Arabidopsis thaliana RPL18B – Large ribosomal subunit protein eL18y [P42791]

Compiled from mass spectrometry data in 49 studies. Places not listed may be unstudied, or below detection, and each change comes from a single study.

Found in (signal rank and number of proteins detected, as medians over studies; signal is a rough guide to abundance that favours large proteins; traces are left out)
seedling (Arabidopsis thaliana with Actinacidiphila bryophytorum); rank 170 of 2400 (1 study)
seedling (Arabidopsis thaliana with Actinacidiphila cocklensis); rank 210 of 2400 (1 study)
rosette; rank 280 of 3100 (4 studies, 82 to 1400)
mature pollen; rank 680 of 3700 (1 study)
seed; rank 820 of 4600 (2 studies, 290 to 1300)
leaf epidermis; rank 740 of 3700 (1 study)
root; rank 1000 of 5700 (6 studies, 32 to 2000)
embryo; rank 690 of 1900 (1 study)
whole plant; rank 1200 of 4600 (5 studies, 540 to 2200)
seedling; rank 1000 of 3300 (11 studies, middle half 730 to 1600)
shoot; rank 1300 of 5200 (4 studies, 130 to 2000)
leaf; rank 1000 of 3200 (6 studies, 150 to 2100)
cell suspension culture; rank 1400 of 4800 (1 study)
leaf epidermis (Arabidopsis thaliana with Fusarium graminearum); rank 1200 of 3600 (1 study)
cultured cells; rank 1800 of 5100 (2 studies)
dry seed; rank 1400 of 2800 (1 study)

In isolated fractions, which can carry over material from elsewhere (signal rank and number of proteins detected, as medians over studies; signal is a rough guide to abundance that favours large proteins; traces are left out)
cultured cells, clathrin-coated vesicles; rank 140 of 3400 (1 study)
inflorescence, nuclei-enriched extract; rank 460 of 3200 (1 study)
root, plasma membrane; rank 1400 of 4800 (1 study)

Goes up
26 h vs 6 h after imbibition — seeds of Arabidopsis thaliana Col-0 — 1.7-fold (n=3)
lincomycin vs untreated, in Col-0 — 6-day-old Arabidopsis thaliana Col-0 seedlings — 1.8-fold (n=3)
48 h phosphate resupply vs continued phosphate starvation — shoots of Arabidopsis thaliana seedlings — 2.3-fold (n=4)

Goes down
phosphate vs phosphate-starved — Arabidopsis thaliana suspension cell cultures — 1.6-fold (n=4)
rof2 mutant vs wild type, both after heat acclimation at 37 °C — rof2 mutant Arabidopsis thaliana seedlings vs wild-type Arabidopsis thaliana seedlings — quantified only in WT heat (n=3)
nitrogen starvation vs control with nitrogen, in atg7 knockout — Arabidopsis thaliana plants — 1.8-fold (n=4)

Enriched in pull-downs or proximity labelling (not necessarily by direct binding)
SPL-GFP anti-GFP pull-down vs input — anti-GFP pull-downs from nuclear extracts of induced inflorescences of Arabidopsis thaliana pSPL:SPL-GFP pAP1:AP1-GR ap1 cal plants at 9 days after induction vs nuclear extracts of induced inflorescences of Arabidopsis thaliana pSPL:SPL-GFP pAP1:AP1-GR ap1 cal plants at 9 days after induction — 3.7-fold (n=4)
RPL18 pull-down vs Col-0 control — immunoprecipitates from mitochondria-enriched fractions of Arabidopsis thaliana seedlings — quantified only in RPL18 IP (n=2)
GFP-FREE1 pull-down vs GFP alone — anti-GFP pull-downs from Arabidopsis thaliana seedlings — quantified only in GFP-FREE1 (n=3)
ERC1-TurboID pull-down vs TurboID alone — streptavidin pull-downs of biotinylated proteins from Arabidopsis thaliana seedlings expressing TurboID — 3.1-fold (n=3)
RSB-TurboID pull-down vs YFP-TurboID control — streptavidin pull-downs from biotin-treated Arabidopsis thaliana seedlings expressing TurboID fusions — 4.4-fold (n=3)